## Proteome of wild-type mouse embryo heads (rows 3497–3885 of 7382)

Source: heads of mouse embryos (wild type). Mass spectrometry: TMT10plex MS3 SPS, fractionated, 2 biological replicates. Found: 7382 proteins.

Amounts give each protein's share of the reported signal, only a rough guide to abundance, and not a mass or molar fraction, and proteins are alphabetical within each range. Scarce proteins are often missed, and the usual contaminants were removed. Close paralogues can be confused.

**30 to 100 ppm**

| gene name | protein |
| --- | --- |
| Aaas | Aladin |
| Abcg2 | Broad substrate specificity ATP-binding cassette transporter ABCG2 |
| Abl1 | Tyrosine-protein kinase ABL1 |
| Acsl6 | Long-chain-fatty-acid--CoA ligase 6 |
| Acss1 | Acetyl-coenzyme A synthetase 2-like, mitochondrial |
| Acyp1 | Acylphosphatase-1 |
| Adam10 | Disintegrin and metalloproteinase domain-containing protein 10 |
| Akap5 | A-kinase anchor protein 5 |
| Aldh1l2 | Mitochondrial 10-formyltetrahydrofolate dehydrogenase |
| Alg11 | GDP-Man:Man(3)GlcNAc(2)-PP-Dol alpha-1,2-mannosyltransferase |
| Anapc13 | Anaphase-promoting complex subunit 13 |
| Ank1 | Ankyrin-1 |
| Ap1s1 | AP-1 complex subunit sigma-1A |
| Ap4e1 | AP-4 complex subunit epsilon-1 |
| Apbb1 | Amyloid beta precursor protein binding family B member 1 |
| Aplp1 | Amyloid beta precursor like protein 1 |
| Apoa2 | Apolipoprotein A-II |
| Appl2 | DCC-interacting protein 13-beta |
| Arf2 | ADP-ribosylation factor 2 |
| Arhgef10 | Rho guanine nucleotide exchange factor 10 |
| Arl14ep | ARL14 effector protein |
| Arrb1 | Beta-arrestin-1 |
| Asb6 | Ankyrin repeat and SOCS box protein 6 |
| Atg4b | Cysteine protease ATG4B |
| Atp5f1d | ATP synthase F(1) complex subunit delta, mitochondrial |
| Atp5if1 | ATPase inhibitor, mitochondrial |
| Atp6v1d | V-type proton ATPase subunit D |
| Aven | Cell death regulator Aven |
| Babam2 | BRISC and BRCA1-A complex member 2 |
| Bacc1 | BPTF-associated chromatin complex component 1 |
| Bag4 | BAG family molecular chaperone regulator 4 |
| Bicra | BRD4-interacting chromatin-remodeling complex-associated protein |
| Bod1 | Biorientation of chromosomes in cell division protein 1 |
| Bola2 | BolA-like protein 2 |
| Brat1 | Integrator complex assembly factor BRAT1 |
| Brcc3 | Lys-63-specific deubiquitinase BRCC36 |
| Cactin | Splicing factor Cactin |
| Camk1 | Calcium/calmodulin-dependent protein kinase type 1 |
| Camk2d | Calcium/calmodulin-dependent protein kinase type II subunit delta |
| Carhsp1 | Calcium-regulated heat stable protein 1 |
| Carmil1 | F-actin-uncapping protein LRRC16A |
| Cbx1 | Chromobox protein homolog 1 |
| Cc2d1a | Coiled-coil and C2 domain-containing protein 1A |
| Ccnh | Cyclin-H |
| Ccny | Cyclin-Y |
| Cd248 | Endosialin |
| Cdyl | Chromodomain Y-like protein |
| Celsr2 | Cadherin EGF LAG seven-pass G-type receptor 2 |
| Cgn | Cingulin |
| Chek1 | Serine/threonine-protein kinase Chk1 |
| Chm | Rab proteins geranylgeranyltransferase component A 1 |
| Chmp6 | Charged multivesicular body protein 6 |
| Ciao1 | Probable cytosolic iron-sulfur protein assembly protein CIAO1 |
| Clu | Clusterin |
| Cnbp | CCHC-type zinc finger nucleic acid binding protein |
| Cnot8 | CCR4-NOT transcription complex subunit 8 |
| Cog6 | Conserved oligomeric Golgi complex subunit 6 |
| Col4a2 | Collagen alpha-2(IV) chain |
| Commd4 | COMM domain-containing protein 4 |
| Commd9 | COMM domain-containing protein 9 |
| Cox15 | Heme A synthase COX15 |
| Csad | Cysteine sulfinic acid decarboxylase |
| Cstb | Cystatin-B |
| Ctdspl2 | CTD small phosphatase-like protein 2 |
| Ctsz | Cathepsin Z |
| Cyb5r4 | Cytochrome b5 reductase 4 |
| Dars2 | Aspartate--tRNA ligase, mitochondrial |
| Dcc | Netrin receptor DCC |
| Ddx10 | Probable ATP-dependent RNA helicase DDX10 |
| Dennd5b | DENN domain-containing protein 5B |
| Depdc5 | GATOR1 complex protein DEPDC5 |
| Dera | Deoxyribose-phosphate aldolase |
| Dmxl2 | DmX-like protein 2 |
| Dnaaf10 | Dynein axonemal assembly factor 10 |
| Dnm3 | Dynamin-3 |
| Drap1 | Dr1-associated corepressor |
| Ehd2 | EH domain-containing protein 2 |
| Eif1ad | Probable RNA-binding protein EIF1AD |
| Eif2ak4 | eIF-2-alpha kinase GCN2 |
| Eif6 | Eukaryotic translation initiation factor 6 |
| Emc10 | ER membrane protein complex subunit 10 |
| Epg5 | Ectopic P granules protein 5 homolog |
| Eri3 | ERI1 exoribonuclease 3 |
| Exosc2 | Exosome complex component RRP4 |
| Extl3 | Exostosin-like 3 |
| Eya3 | Protein phosphatase EYA3 |
| Fam118b | Protein FAM118B |
| Fam193a | Protein FAM193A |
| Fam193b | Protein FAM193B |
| Fastkd5 | FAST kinase domain-containing protein 5, mitochondrial |
| Fbh1 | F-box DNA helicase 1 |
| Fez1 | Fasciculation and elongation protein zeta-1 |
| Fkbp2 | Peptidyl-prolyl cis-trans isomerase FKBP2 |
| Flrt2 | Leucine-rich repeat transmembrane protein FLRT2 |
| Foxk1 | Forkhead box protein K1 |
| Fundc2 | FUN14 domain-containing protein 2 |
| Gba2 | Non-lysosomal glucosylceramidase |
| Gcdh | Glutaryl-CoA dehydrogenase, mitochondrial |
| Gdap1l1 | Ganglioside-induced differentiation-associated protein 1-like 1 |
| Gfm2 | Ribosome-releasing factor 2, mitochondrial |
| Ggt7 | Glutathione hydrolase 7 |
| Ghitm | Growth hormone-inducible transmembrane protein |
| Gkap1 | G kinase-anchoring protein 1 |
| Glb1 | Beta-galactosidase |
| Glrx | Glutaredoxin-1 |
| Glrx5 | Glutaredoxin-related protein 5, mitochondrial |
| Gmeb1 | Glucocorticoid modulatory element-binding protein 1 |
| Gnaz | Guanine nucleotide-binding protein G(z) subunit alpha |
| Golm1 | Golgi membrane protein 1 |
| Gorab | RAB6-interacting golgin |
| Gosr1 | Golgi SNAP receptor complex member 1 |
| Gpd1l | Glycerol-3-phosphate dehydrogenase 1-like protein |
| Gpsm2 | G-protein-signaling modulator 2 |
| Gpx3 | Glutathione peroxidase 3 |
| Gstm7 | Glutathione S-transferase Mu 7 |
| Gtf2h4 | General transcription factor IIH subunit 4 |
| Gtf3c5 | General transcription factor 3C polypeptide 5 |
| Gtpbp10 | GTP-binding protein 10 |
| H3c1 | Histone H3.1 |
| Hdac3 | Histone deacetylase 3 |
| Hint1 | Adenosine 5'-monophosphoramidase HINT1 |
| Hmga1 | High mobility group protein HMG-I/HMG-Y |
| Homer3 | Homer protein homolog 3 |
| Hs2st1 | Heparan sulfate 2-O-sulfotransferase 1 |
| Hsd17b7 | 3-keto-steroid reductase/17-beta-hydroxysteroid dehydrogenase 7 |
| Hspb1 | Heat shock protein beta-1 |
| Hykk | Hydroxylysine kinase |
| Icam2 | Intercellular adhesion molecule 2 |
| Ift74 | Intraflagellar transport protein 74 homolog |
| Impa2 | Inositol monophosphatase 2 |
| Impact | Protein IMPACT |
| IntS13 | Integrator complex subunit 13 |
| Ints15 | Integrator complex subunit 15 |
| Ints5 | Integrator complex subunit 5 |
| Ireb2 | Iron-responsive element-binding protein 2 |
| Itgb8 | Integrin beta-8 |
| Kat2a | Histone acetyltransferase KAT2A |
| Kctd1 | BTB/POZ domain-containing protein KCTD1 |
| Kdm4a | Lysine-specific demethylase 4A |
| Kdm6a | Lysine-specific demethylase 6A |
| Kif22 | Kinesin-like protein KIF22 |
| Kif23 | Kinesin-like protein KIF23 |
| Kif5a | Kinesin heavy chain isoform 5A |
| Lias | Lipoyl synthase, mitochondrial |
| Lix1l | LIX1-like protein |
| Lrch1 | Leucine-rich repeat and calponin homology domain-containing protein 1 |
| Lrrc14 | Leucine-rich repeat-containing protein 14 |
| Lrrfip1 | Leucine-rich repeat flightless-interacting protein 1 |
| Ltbp1 | Latent-transforming growth factor beta-binding protein 1 |
| Ltf | Lactotransferrin |
| Ly6h | Lymphocyte antigen 6H |
| Lypla1 | Acyl-protein thioesterase 1 |
| M6pr | Cation-dependent mannose-6-phosphate receptor |
| Maco1 | Macoilin |
| Mad2l1 | Mitotic spindle assembly checkpoint protein MAD2A |
| Magt1 | Dolichyl-diphosphooligosaccharide--protein glycosyltransferase subunit MAGT1 |
| Man1a2 | Mannosyl-oligosaccharide 1,2-alpha-mannosidase IB |
| Matn4 | Matrilin-4 |
| Mdk | Midkine |
| Me1 | NADP-dependent malic enzyme |
| Med10 | Mediator of RNA polymerase II transcription subunit 10 |
| Med8 | Mediator of RNA polymerase II transcription subunit 8 |
| Mettl2 | tRNA N(3)-cytidine methyltransferase METTL2 |
| Mettl3 | N(6)-adenosine-methyltransferase catalytic subunit METTL3 |
| Mob1b | MOB kinase activator 1B |
| Morc3 | MORC family CW-type zinc finger protein 3 |
| Morf4l1 | Mortality factor 4-like protein 1 |
| Mpp1 | 55 kDa erythrocyte membrane protein |
| Mrfap1 | MORF4 family-associated protein 1 |
| Mrpl22 | Large ribosomal subunit protein uL22m |
| Mrpl43 | Large ribosomal subunit protein mL43 |
| Mrpl53 | Large ribosomal subunit protein mL53 |
| Mrps17 | Small ribosomal subunit protein uS17m |
| Mrps35 | Small ribosomal subunit protein mS35 |
| Mrps7 | Small ribosomal subunit protein uS7m |
| Mrtfb | Myocardin-related transcription factor B |
| Msl3 | MSL complex subunit 3 |
| Msmo1 | Methylsterol monooxygenase 1 |
| Mt1 | Metallothionein-1 |
| Mtch2 | Mitochondrial carrier homolog 2 |
| Mtmr12 | Myotubularin-related protein 12 |
| Mtnd1 | NADH-ubiquinone oxidoreductase chain 1 |
| Mtnd5 | NADH-ubiquinone oxidoreductase chain 5 |
| Mtss1 | Protein MTSS 1 |
| Mtss2 | Protein MTSS 2 |
| Mvk | Mevalonate kinase |
| Mycbp | c-Myc-binding protein |
| Mydgf | Myeloid-derived growth factor |
| Myl12b | Myosin regulatory light chain 12B |
| Naa30 | N-alpha-acetyltransferase 30 |
| Napb | Beta-soluble NSF attachment protein |
| Nbn | Nibrin |
| Ndrg2 | Protein NDRG2 |
| Ndst1 | Bifunctional heparan sulfate N-deacetylase/N-sulfotransferase 1 |
| Ndufa12 | NADH dehydrogenase [ubiquinone] 1 alpha subcomplex subunit 12 |
| Ndufa2 | NADH dehydrogenase [ubiquinone] 1 alpha subcomplex subunit 2 |
| Ndufs5 | NADH dehydrogenase [ubiquinone] iron-sulfur protein 5 |
| Ndufs7 | NADH dehydrogenase [ubiquinone] iron-sulfur protein 7, mitochondrial |
| Nepro | Nucleolus and neural progenitor protein |
| Nid1 | Nidogen-1 |
| Nkap | NF-kappa-B-activating protein |
| Nlgn3 | Neuroligin-3 |
| Nol10 | Nucleolar protein 10 |
| Nol11 | Nucleolar protein 11 |
| Notch3 | Neurogenic locus notch homolog protein 3 |
| Npc2 | NPC intracellular cholesterol transporter 2 |
| Nr2c2 | Nuclear receptor subfamily 2 group C member 2 |
| Nr2f2 | COUP transcription factor 2 |
| Nsmce2 | E3 SUMO-protein ligase NSE2 |
| Nsrp1 | Nuclear speckle splicing regulatory protein 1 |
| Ntn1 | Netrin-1 |
| Ntpcr | Cancer-related nucleoside-triphosphatase homolog |
| Nucb2 | Nucleobindin-2 |
| Nudt9 | ADP-ribose pyrophosphatase, mitochondrial |
| Numbl | Numb-like protein |
| Obi1 | ORC ubiquitin ligase 1 |
| Ocrl | Inositol polyphosphate 5-phosphatase OCRL |
| Ogn | Mimecan |
| Orc5 | Origin recognition complex subunit 5 |
| Osbpl9 | Oxysterol-binding protein-related protein 9 |
| Otud4 | OTU domain-containing protein 4 |
| P01864 | Ig gamma-2A chain C region secreted form |
| Pak3 | Serine/threonine-protein kinase PAK 3 |
| Pak4 | Serine/threonine-protein kinase PAK 4 |
| Pan2 | PAN2-PAN3 deadenylation complex catalytic subunit Pan2 |
| Papss2 | Bifunctional 3'-phosphoadenosine 5'-phosphosulfate synthase 2 |
| Parn | Poly(A)-specific ribonuclease PARN |
| Parvb | Beta-parvin |
| Pcbp4 | Poly(rC)-binding protein 4 |
| Pcif1 | mRNA (2'-O-methyladenosine-N(6)-)-methyltransferase |
| Phc1 | Polyhomeotic-like protein 1 |
| Phf14 | PHD finger protein 14 |
| Phf8 | Histone lysine demethylase PHF8 |
| Phkb | Phosphorylase b kinase regulatory subunit beta |
| Pin4 | Peptidyl-prolyl cis-trans isomerase NIMA-interacting 4 |
| Pisd | Phosphatidylserine decarboxylase proenzyme, mitochondrial |
| Pitpnc1 | Cytoplasmic phosphatidylinositol transfer protein 1 |
| Pkd2 | Polycystin-2 |
| Plcl2 | Inactive phospholipase C-like protein 2 |
| Plin2 | Perilipin-2 |
| Pofut1 | GDP-fucose protein O-fucosyltransferase 1 |
| Polr2c | DNA-directed RNA polymerase II subunit RPB3 |
| Polr3b | DNA-directed RNA polymerase III subunit RPC2 |
| Pon2 | Serum paraoxonase/arylesterase 2 |
| Ppm1l | Protein phosphatase 1L |
| Ppp1r12c | Protein phosphatase 1 regulatory subunit 12C |
| Ppp3cb | Serine/threonine-protein phosphatase 2B catalytic subunit beta isoform |
| Ppp4c | Serine/threonine-protein phosphatase 4 catalytic subunit |
| Ppp6r2 | Serine/threonine-protein phosphatase 6 regulatory subunit 2 |
| Prpf18 | Pre-mRNA-splicing factor 18 |
| Prpf38a | Pre-mRNA-splicing factor 38A |
| Prpf38b | Pre-mRNA-splicing factor 38B |
| Prpf40b | Pre-mRNA-processing factor 40 homolog B |
| Prps2 | Ribose-phosphate pyrophosphokinase 2 |
| Psph | Phosphoserine phosphatase |
| Ptbp3 | Polypyrimidine tract-binding protein 3 |
| Ptgr2 | Prostaglandin reductase 2 |
| Ptpn6 | Tyrosine-protein phosphatase non-receptor type 6 |
| Pts | 6-pyruvoyl tetrahydrobiopterin synthase |
| Pus7l | Pseudouridylate synthase PUS7L |
| Q8R3Y5 | Uncharacterized protein C19orf47 homolog |
| Q91WE4 | UPF0729 protein C18orf32 homolog |
| Q922M7 | Ashwin |
| Qtrt1 | Queuine tRNA-ribosyltransferase catalytic subunit 1 |
| Rab23 | Ras-related protein Rab-23 |
| Rab28 | Ras-related protein Rab-28 |
| Rab32 | Ras-related protein Rab-32 |
| Rab3ip | Rab-3A-interacting protein |
| Rab6a | Ras-related protein Rab-6A |
| Rabgef1 | Rab5 GDP/GTP exchange factor |
| Rabggta | Geranylgeranyl transferase type-2 subunit alpha |
| Rad54l2 | Helicase ARIP4 |
| Rai1 | Retinoic acid-induced protein 1 |
| Rasa3 | Ras GTPase-activating protein 3 |
| Rbm19 | Probable RNA-binding protein 19 |
| Rbmxl1 | RNA binding motif protein, X-linked-like-1 |
| Rbsn | Rabenosyn-5 |
| Rcbtb2 | RCC1 and BTB domain-containing protein 2 |
| Rcsd1 | CapZ-interacting protein |
| Rdh13 | Retinol dehydrogenase 13 |
| Rdh14 | Retinol dehydrogenase 14 |
| Reep1 | Receptor expression-enhancing protein 1 |
| Rexo4 | RNA exonuclease 4 |
| Rgs12 | Regulator of G-protein signaling 12 |
| Riok3 | Serine/threonine-protein kinase RIO3 |
| Riox2 | Ribosomal oxygenase 2 |
| Rnpc3 | RNA-binding region-containing protein 3 |
| Ror2 | Tyrosine-protein kinase transmembrane receptor ROR2 |
| Rpl22l1 | Ribosomal protein eL22-like 1 |
| Rps21 | Small ribosomal subunit protein eS21 |
| Rps28 | Small ribosomal subunit protein eS28 |
| Rrp1 | Ribosomal RNA processing protein 1 homolog A |
| Rsbn1 | Lysine-specific demethylase 9 |
| Sap30bp | SAP30-binding protein |
| Scaf4 | SR-related and CTD-associated factor 4 |
| Scamp1 | Secretory carrier-associated membrane protein 1 |
| Scly | Selenocysteine lyase |
| Scrn2 | Secernin-2 |
| Sde2 | Splicing regulator SDE2 |
| Sec61a1 | Protein transport protein Sec61 subunit alpha isoform 1 |
| Sec61b | Protein transport protein Sec61 subunit beta |
| Selenof | Selenoprotein F |
| Serpina1d | Alpha-1-antitrypsin 1-4 |
| Sh3glb2 | Endophilin-B2 |
| Sike1 | Suppressor of IKBKE 1 |
| Sipa1 | Signal-induced proliferation-associated protein 1 |
| Slc1a2 | Excitatory amino acid transporter 2 |
| Slc25a17 | Peroxisomal membrane protein PMP34 |
| Slc27a1 | Long-chain fatty acid transport protein 1 |
| Slc39a6 | Zinc transporter ZIP6 |
| Slu7 | Pre-mRNA-splicing factor SLU7 |
| Smarcd2 | SWI/SNF-related matrix-associated actin-dependent regulator of chromatin subfamily D member 2 |
| Smn1 | Survival motor neuron protein |
| Smyd3 | Histone-lysine N-methyltransferase SMYD3 |
| Snu13 | NHP2-like protein 1 |
| Snx4 | Sorting nexin-4 |
| Sos1 | Son of sevenless homolog 1 |
| Sp3 | Transcription factor Sp3 |
| Sparc | SPARC |
| Spc25 | Kinetochore protein Spc25 |
| Spg21 | Maspardin |
| Sqstm1 | Sequestosome-1 |
| Srsf2 | Serine/arginine-rich splicing factor 2 |
| Ssbp1 | Single-stranded DNA-binding protein, mitochondrial |
| Steep1 | STING ER exit protein |
| Stk3 | Serine/threonine-protein kinase 3 |
| Stra6 | Receptor for retinol uptake STRA6 |
| Stxbp2 | Syntaxin-binding protein 2 |
| Suds3 | Sin3 histone deacetylase corepressor complex component SDS3 |
| Sumf2 | Inactive C-alpha-formylglycine-generating enzyme 2 |
| Suox | Sulfite oxidase, mitochondrial |
| Supv3l1 | ATP-dependent RNA helicase SUPV3L1, mitochondrial |
| Surf2 | Surfeit locus protein 2 |
| Tacc1 | Transforming acidic coiled-coil-containing protein 1 |
| Taf5 | Transcription initiation factor TFIID subunit 5 |
| Tbrg4 | FAST kinase domain-containing protein 4 |
| Tcaf2 | TRPM8 channel-associated factor 2 |
| Tcf3 | Transcription factor E2-alpha |
| Tcf4 | Transcription factor 4 |
| Tfcp2 | Alpha-globin transcription factor CP2 |
| Tgfb2 | Transforming growth factor beta-2 proprotein |
| Tia1 | Cytotoxic granule associated RNA binding protein TIA1 |
| Timm13 | Mitochondrial import inner membrane translocase subunit Tim13 |
| Tlk2 | Serine/threonine-protein kinase tousled-like 2 |
| Tmeff1 | Tomoregulin-1 |
| Tmem260 | Protein O-mannosyl-transferase TMEM260 |
| Tmem263 | Transmembrane protein 263 |
| Tnik | Traf2 and NCK-interacting protein kinase |
| Tom1 | Target of Myb1 membrane trafficking protein |
| Tomm22 | Mitochondrial import receptor subunit TOM22 homolog |
| Tpd52 | Tumor protein D52 |
| Trabd | TraB domain-containing protein |
| Trappc5 | Trafficking protein particle complex subunit 5 |
| Triobp | TRIO and F-actin-binding protein |
| Trmt1 | tRNA (guanine(26)-N(2))-dimethyltransferase |
| Tsc1 | Hamartin |
| Tsfm | Elongation factor Ts, mitochondrial |
| Ttf2 | Transcription termination factor 2 |
| Tti2 | TELO2-interacting protein 2 |
| Tusc3 | Dolichyl-diphosphooligosaccharide--protein glycosyltransferase subunit TUSC3 |
| Uba5 | Ubiquitin-like modifier-activating enzyme 5 |
| Ubac2 | Ubiquitin-associated domain-containing protein 2 |
| Ube2g1 | Ubiquitin-conjugating enzyme E2 G1 |
| Uqcrh | Cytochrome b-c1 complex subunit 6, mitochondrial |
| Usp1 | Ubiquitin carboxyl-terminal hydrolase 1 |
| Usp40 | Ubiquitin carboxyl-terminal hydrolase 40 |
| Utp18 | U3 small nucleolar RNA-associated protein 18 homolog |
| Vps11 | Vacuolar protein sorting-associated protein 11 homolog |
| Vps13a | Intermembrane lipid transfer protein VPS13A |
| Vps25 | Vacuolar protein-sorting-associated protein 25 |
| Vps39 | Vam6/Vps39-like protein |
| Vps41 | Vacuolar protein sorting-associated protein 41 homolog |
| Wasf1 | Actin-binding protein WASF1 |
| Wdr77 | Methylosome protein WDR77 |
| Yars2 | Tyrosine--tRNA ligase, mitochondrial |
| Ybx3 | Y-box-binding protein 3 |
| Yes1 | Tyrosine-protein kinase Yes |
| Ythdc1 | YTH domain-containing protein 1 |
| Zbed6 | Zinc finger BED domain-containing protein 6 |
| Zcchc17 | Zinc finger CCHC domain-containing protein 17 |
| Zfp41 | Zinc finger protein 41 |
| Zmpste24 | CAAX prenyl protease 1 homolog |
| Zmynd11 | Zinc finger MYND domain-containing protein 11 |
| Znf219 | Zinc finger protein 219 |
| Znf280d | Zinc finger protein 280D |
| Znf687 | Zinc finger protein 687 |
| Znhit6 | Box C/D snoRNA protein 1 |
| Znrd2 | Protein ZNRD2 |
| Zzz3 | ZZ-type zinc finger-containing protein 3 |